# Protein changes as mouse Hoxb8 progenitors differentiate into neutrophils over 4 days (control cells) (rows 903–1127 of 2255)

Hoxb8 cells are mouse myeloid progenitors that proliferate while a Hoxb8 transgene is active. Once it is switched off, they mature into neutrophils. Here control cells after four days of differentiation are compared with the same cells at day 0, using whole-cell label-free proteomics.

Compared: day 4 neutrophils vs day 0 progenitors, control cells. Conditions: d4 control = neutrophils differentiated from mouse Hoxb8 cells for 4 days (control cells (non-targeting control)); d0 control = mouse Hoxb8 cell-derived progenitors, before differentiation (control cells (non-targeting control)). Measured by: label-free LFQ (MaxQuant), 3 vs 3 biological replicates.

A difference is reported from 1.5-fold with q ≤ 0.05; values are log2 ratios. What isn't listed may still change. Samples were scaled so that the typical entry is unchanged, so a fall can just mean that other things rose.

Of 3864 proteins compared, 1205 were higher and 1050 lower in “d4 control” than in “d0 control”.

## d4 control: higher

| gene | protein | log2 ratio |
| --- | --- | --- |
| Osbpl9 | Oxysterol-binding protein-related protein 9 | +1.8 |
| Atp11b | Phospholipid-transporting ATPase IF | +1.8 |
| Myo9b | Unconventional myosin-IXb | +1.8 |
| Dnajc5 | DnaJ homolog subfamily C member 5 | +1.8 |
| Prkcb | Protein kinase C beta type | +1.8 |
| Cpne1 | Copine-1 | +1.8 |
| Nbeal2 | Neurobeachin-like protein 2 | +1.8 |
| Tpp1 | Tripeptidyl-peptidase 1 | +1.8 |
| Wdr1 | WD repeat-containing protein 1 | +1.8 |
| Rnpep | Aminopeptidase B | +1.8 |
| Pxn | Paxillin | +1.8 |
| Dgkg | Diacylglycerol kinase gamma | +1.8 |
| Hpcal1/Hpca | Hippocalcin-like protein 1 | +1.8 |
| Smarcal1 | SWI/SNF-related matrix-associated actin-dependent regulator of chromatin subfamily A-like protein 1 | +1.8 |
| Pik3cg | Phosphatidylinositol 4,5-bisphosphate 3-kinase catalytic subunit gamma isoform | +1.8 |
| Was | Actin nucleation-promoting factor WAS | +1.8 |
| Rps6ka1 | Ribosomal protein S6 kinase alpha-1 | +1.8 |
| Atp6v1g1 | V-type proton ATPase subunit G 1 | +1.8 |
| Rpe | Ribulose-phosphate 3-epimerase | +1.8 |
| Sh3bp1 | SH3 domain-binding protein 1 | +1.8 |
| Pkm | Pyruvate kinase PKM | +1.7 |
| Zfyve1 | Zinc finger FYVE domain-containing protein 1 | +1.7 |
| Nr3c1 | Glucocorticoid receptor | +1.7 |
| Gripap1 | GRIP1-associated protein 1 | +1.7 |
| Dbnl | Drebrin-like protein | +1.7 |
| Lrch4 | Leucine-rich repeat and calponin homology domain-containing protein 4 | +1.7 |
| Ptgs1 | Prostaglandin G/H synthase 1 | +1.7 |
| Fis1 | Mitochondrial fission 1 protein | +1.7 |
| Picalm | Phosphatidylinositol-binding clathrin assembly protein | +1.7 |
| Acbd5 | Acyl-CoA-binding domain-containing protein 5 | +1.7 |
| Surf4 | Surfeit locus protein 4 | +1.7 |
| Cyfip1 | Cytoplasmic FMR1-interacting protein 1 | +1.7 |
| Stxbp2 | Syntaxin-binding protein 2 | +1.7 |
| Mafg | Transcription factor MafG | +1.7 |
| Fhip1b | FHF complex subunit HOOK-interacting protein 1B | +1.7 |
| Card9 | Caspase recruitment domain-containing protein 9 | +1.7 |
| Ppp3ca | Protein phosphatase 3 catalytic subunit alpha | +1.7 |
| Rab7a | Ras-related protein Rab-7a | +1.7 |
| Gnpda1 | Glucosamine-6-phosphate deaminase 1 | +1.7 |
| Vav1 | Proto-oncogene vav | +1.7 |
| Tubb1 | Tubulin beta-1 chain | +1.7 |
| Cebpe | CCAAT/enhancer-binding protein epsilon | +1.7 |
| Cdc42 | Cell division control protein 42 homolog | +1.7 |
| Tollip | Toll-interacting protein | +1.7 |
| Selenbp1/Selenbp2 | Methanethiol oxidase | +1.7 |
| H1-0 | Histone H1.0 | +1.7 |
| Arl1 | ADP-ribosylation factor-like protein 1 | +1.7 |
| Eml2 | Echinoderm microtubule-associated protein-like 2 | +1.7 |
| Vrk3 | Serine/threonine-protein kinase VRK3 | +1.7 |
| Atg3 | Ubiquitin-like-conjugating enzyme ATG3 | +1.7 |
| Nhlrc3 | NHL repeat-containing protein 3 | +1.7 |
| Raf1 | RAF proto-oncogene serine/threonine-protein kinase | +1.7 |
| Igsf6 | Immunoglobulin superfamily member 6 | +1.7 |
| Specc1 | Cytospin-B | +1.7 |
| Cdk5 | Cyclin-dependent kinase 5 | +1.7 |
| Acot9/Acot10 | Acyl-coenzyme A thioesterase 9, mitochondrial | +1.7 |
| Ppp2r5a | Serine/threonine-protein phosphatase 2A 56 kDa regulatory subunit alpha isoform | +1.7 |
| Rab5c | Ras-related protein Rab-5C | +1.7 |
| Rab8a | Ras-related protein Rab-8A | +1.7 |
| Cpd | Carboxypeptidase D | +1.7 |
| Glipr1 | Glioma pathogenesis-related protein 1 | +1.7 |
| Plek | Pleckstrin | +1.6 |
| Rida | 2-iminobutanoate/2-iminopropanoate deaminase | +1.6 |
| Tut7 | Terminal uridylyltransferase 7 | +1.6 |
| Arhgef1 | Rho guanine nucleotide exchange factor 1 | +1.6 |
| Ddi2 | Protein DDI1 homolog 2 | +1.6 |
| Nfkb2 | Nuclear factor NF-kappa-B p100 subunit | +1.6 |
| Cfp | Properdin | +1.6 |
| Ethe1 | Persulfide dioxygenase ETHE1, mitochondrial | +1.6 |
| Cyth1 | Cytohesin-1 | +1.6 |
| Efhd2 | EF-hand domain-containing protein D2 | +1.6 |
| Unc13d | Protein unc-13 homolog D | +1.6 |
| Ripor2 | Rho family-interacting cell polarization regulator 2 | +1.6 |
| Snap23 | Synaptosomal-associated protein 23 | +1.6 |
| Msn | Moesin | +1.6 |
| Rpia | Ribose-5-phosphate isomerase | +1.6 |
| Flii | Protein flightless-1 homolog | +1.6 |
| Prkab1 | 5'-AMP-activated protein kinase subunit beta-1 | +1.6 |
| Stk38 | Serine/threonine-protein kinase 38 | +1.6 |
| Myo1g | Unconventional myosin-Ig | +1.6 |
| Cybc1 | Cytochrome b-245 chaperone 1 | +1.6 |
| Rab44 | Ras-related protein Rab-44 | +1.6 |
| Sgk3 | Serine/threonine-protein kinase Sgk3 | +1.6 |
| Nhsl2 | NHS-like protein 2 | +1.6 |
| Rraga/Rragb | Ras-related GTP-binding protein A | +1.6 |
| Trappc11 | Trafficking protein particle complex subunit 11 | +1.6 |
| Rab21 | Ras-related protein Rab-21 | +1.6 |
| Vps26b | Vacuolar protein sorting-associated protein 26B | +1.6 |
| Man2a1 | Alpha-mannosidase 2 | +1.6 |
| Irak4 | Interleukin-1 receptor-associated kinase 4 | +1.6 |
| Map2k1 | Dual specificity mitogen-activated protein kinase kinase 1 | +1.6 |
| Cbl | E3 ubiquitin-protein ligase CBL | +1.6 |
| Pcyt1a | Choline-phosphate cytidylyltransferase A | +1.6 |
| Pef1 | Peflin | +1.6 |
| Ero1a | ERO1-like protein alpha | +1.6 |
| Mcee | Methylmalonyl-CoA epimerase, mitochondrial | +1.6 |
| Tspan14 | Tetraspanin-14 | +1.5 |
| Ralgapa1 | Ral GTPase-activating protein subunit alpha-1 | +1.5 |
| Mospd2 | Motile sperm domain-containing protein 2 | +1.5 |
| Ehbp1l1 | EH domain-binding protein 1-like protein 1 | +1.5 |
| H4c1 | Histone H4 | +1.5 |
| Comtd1 | Catechol O-methyltransferase domain-containing protein 1 | +1.5 |
| Tkt | Transketolase | +1.5 |
| Camk1d | Calcium/calmodulin-dependent protein kinase type 1D | +1.5 |
| Rab2a | Ras-related protein Rab-2A | +1.5 |
| Hist1h2ap/Hist1h2ao/Hist1h2an/… | Histone H2A type 1-P | +1.5 |
| Tarbp1 | tRNA (guanosine(18)-2'-O)-methyltransferase TARBP1 | +1.5 |
| Cast | Calpastatin | +1.5 |
| Ppox | Protoporphyrinogen oxidase | +1.5 |
| Ldhb | L-lactate dehydrogenase B chain | +1.5 |
| Klc4 | Kinesin light chain 4 | +1.5 |
| Themis2 | Protein THEMIS2 | +1.5 |
| Nck1 | SH2/SH3 adapter protein Nck1 | +1.5 |

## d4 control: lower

| symbol | name | log2 ratio |
| --- | --- | --- |
| Usp19 | Ubiquitin carboxyl-terminal hydrolase 19 | -1.3 |
| Rbm28 | RNA-binding protein 28 | -1.3 |
| Acat1 | Acetyl-CoA acetyltransferase, mitochondrial | -1.3 |
| Cfdp1 | Craniofacial development protein 1 | -1.3 |
| Pus1 | Pseudouridylate synthase 1 homolog | -1.3 |
| Tax1bp1 | Tax1-binding protein 1 homolog | -1.3 |
| Cacybp | Calcyclin-binding protein | -1.3 |
| Hsp90ab1 | Heat shock protein HSP 90-beta | -1.3 |
| Rpl7a | Large ribosomal subunit protein eL8 | -1.3 |
| Cisd1 | CDGSH iron-sulfur domain-containing protein 1 | -1.3 |
| Atic | Bifunctional purine biosynthesis protein ATIC | -1.3 |
| Eef1b | Elongation factor 1-beta | -1.3 |
| Morf4l1 | Mortality factor 4-like protein 1 | -1.3 |
| Abce1 | ATP-binding cassette sub-family E member 1 | -1.3 |
| Park7 | Parkinson disease protein 7 homolog | -1.3 |
| Rbm17 | Splicing factor 45 | -1.3 |
| Rpl13 | Large ribosomal subunit protein eL13 | -1.3 |
| Tmx2 | Thioredoxin-related transmembrane protein 2 | -1.3 |
| Prp4k | Serine/threonine-protein kinase PRP4 homolog | -1.3 |
| Ttc9c | Tetratricopeptide repeat protein 9C | -1.3 |
| Sgf29 | SAGA-associated factor 29 | -1.3 |
| Btf3 | Transcription factor BTF3 | -1.3 |
| Nasp | Nuclear autoantigenic sperm protein | -1.3 |
| Nsun2 | RNA cytosine C(5)-methyltransferase NSUN2 | -1.3 |
| Ndufa13 | NADH dehydrogenase [ubiquinone] 1 alpha subcomplex subunit 13 | -1.3 |
| Mybbp1a | Myb-binding protein 1A | -1.3 |
| Mrpl28 | Large ribosomal subunit protein bL28m | -1.3 |
| Ndc1 | Nucleoporin NDC1 | -1.3 |
| Smap | Small acidic protein | -1.3 |
| Rps2 | Small ribosomal subunit protein uS5 | -1.3 |
| Serf2 | Small EDRK-rich factor 2 | -1.3 |
| Slc7a5 | Large neutral amino acids transporter small subunit 1 | -1.3 |
| Rps4x | Small ribosomal subunit protein eS4 | -1.3 |
| Rps23 | Small ribosomal subunit protein uS12 | -1.3 |
| Exosc3 | Exosome complex component RRP40 | -1.3 |
| Nop56 | Nucleolar protein 56 | -1.3 |
| Mri1 | Methylthioribose-1-phosphate isomerase | -1.3 |
| Rprd1a | Regulation of nuclear pre-mRNA domain-containing protein 1A | -1.3 |
| Zc3h11a | Zinc finger CCCH domain-containing protein 11A | -1.3 |
| Papss2 | Bifunctional 3'-phosphoadenosine 5'-phosphosulfate synthase 2 | -1.3 |
| Dnaja1 | DnaJ homolog subfamily A member 1 | -1.3 |
| Steap3 | Metalloreductase STEAP3 | -1.3 |
| Rpl19 | Large ribosomal subunit protein eL19 | -1.3 |
| Eif2b3 | Translation initiation factor eIF2B subunit gamma | -1.3 |
| Pmf1 | Polyamine-modulated factor 1 | -1.2 |
| Polr2g | DNA-directed RNA polymerase II subunit RPB7 | -1.2 |
| Dkc1 | H/ACA ribonucleoprotein complex subunit DKC1 | -1.2 |
| Plrg1 | Pleiotropic regulator 1 | -1.2 |
| Ide | Insulin-degrading enzyme | -1.2 |
| Asb6 | Ankyrin repeat and SOCS box protein 6 | -1.2 |
| Sart1 | U4/U6.U5 tri-snRNP-associated protein 1 | -1.2 |
| Ythdf1 | YTH domain-containing family protein 1 | -1.2 |
| Rpa3 | Replication protein A 14 kDa subunit | -1.2 |
| Mrpl49 | Large ribosomal subunit protein mL49 | -1.2 |
| Rps17 | Small ribosomal subunit protein eS17 | -1.2 |
| Ddx5 | Probable ATP-dependent RNA helicase DDX5 | -1.2 |
| Mfap1b/Mfap1a | Microfibrillar-associated protein 1B | -1.2 |
| Gmps | GMP synthase [glutamine-hydrolyzing] | -1.2 |
| Mrps35 | Small ribosomal subunit protein mS35 | -1.2 |
| Rack1 | Small ribosomal subunit protein RACK1 | -1.2 |
| Pold2 | DNA polymerase delta subunit 2 | -1.2 |
| Urod | Uroporphyrinogen decarboxylase | -1.2 |
| Cdc16 | Cell division cycle protein 16 homolog | -1.2 |
| Golga5 | Golgin subfamily A member 5 | -1.2 |
| Rbbp7 | Histone-binding protein RBBP7 | -1.2 |
| Dnmt3a | DNA (cytosine-5)-methyltransferase 3A | -1.2 |
| Ndufa2 | NADH dehydrogenase [ubiquinone] 1 alpha subcomplex subunit 2 | -1.2 |
| Ddx20 | Probable ATP-dependent RNA helicase DDX20 | -1.2 |
| Drg1 | Developmentally-regulated GTP-binding protein 1 | -1.2 |
| Topbp1 | DNA topoisomerase 2-binding protein 1 | -1.2 |
| Hscb | Iron-sulfur cluster co-chaperone protein HscB | -1.2 |
| Itga6 | Integrin alpha-6 | -1.2 |
| Exosc7 | Exosome complex exonuclease RRP42 | -1.2 |
| Rplp1 | Large ribosomal subunit protein P1 | -1.2 |
| Rps6 | Small ribosomal subunit protein eS6 | -1.2 |
| Elp4 | Elongator complex protein 4 | -1.2 |
| Adam17 | Disintegrin and metalloproteinase domain-containing protein 17 | -1.2 |
| Ppp1r10 | Serine/threonine-protein phosphatase 1 regulatory subunit 10 | -1.2 |
| Msi2 | RNA-binding protein Musashi homolog 2 | -1.2 |
| Pam16 | Mitochondrial import inner membrane translocase subunit TIM16 | -1.2 |
| Ilf3 | Interleukin enhancer-binding factor 3 | -1.2 |
| Eif3j1/Eif3j2 | Eukaryotic translation initiation factor 3 subunit J-A | -1.2 |
| Cwc27 | Spliceosome-associated protein CWC27 homolog | -1.2 |
| Pex14 | Peroxisomal membrane protein PEX14 | -1.2 |
| Cd34 | Hematopoietic progenitor cell antigen CD34 | -1.2 |
| Kif15 | Kinesin-like protein KIF15 | -1.2 |
| Nudt5 | ADP-sugar pyrophosphatase | -1.2 |
| Dlg1 | Disks large homolog 1 | -1.2 |
| Pdxk | Pyridoxal kinase | -1.2 |
| Nop58 | Nucleolar protein 58 | -1.2 |
| Prps2 | Ribose-phosphate pyrophosphokinase 2 | -1.2 |
| Rbm26 | RNA-binding protein 26 | -1.2 |
| Xpo5 | Exportin-5 | -1.2 |
| Kars1 | Lysine--tRNA ligase | -1.2 |
| Wars1 | Tryptophan--tRNA ligase, cytoplasmic | -1.2 |
| Rcn1 | Reticulocalbin-1 | -1.2 |
| Naca | Nascent polypeptide-associated complex subunit alpha, muscle-specific form | -1.2 |
| Psmf1 | Proteasome inhibitor PI31 subunit | -1.1 |
| Rpl24 | Large ribosomal subunit protein eL24 | -1.1 |
| Apex1 | DNA repair nuclease/redox regulator APEX1 | -1.1 |
| Srp9 | Signal recognition particle 9 kDa protein | -1.1 |
| Ppp4r3a | Serine/threonine-protein phosphatase 4 regulatory subunit 3A | -1.1 |
| Prpf4 | U4/U6 small nuclear ribonucleoprotein Prp4 | -1.1 |
| Ssb | Lupus La protein homolog | -1.1 |
| Rplp0 | Large ribosomal subunit protein uL10 | -1.1 |
| Bclaf1 | Bcl-2-associated transcription factor 1 | -1.1 |
| Rps15a | Small ribosomal subunit protein uS8 | -1.1 |
| Pih1d1 | PIH1 domain-containing protein 1 | -1.1 |
| Cdc37 | Hsp90 co-chaperone Cdc37 | -1.1 |
| Dido1 | Death-inducer obliterator 1 | -1.1 |
| Cdc40 | Pre-mRNA-processing factor 17 | -1.1 |
| Mmut | Methylmalonyl-CoA mutase, mitochondrial | -1.1 |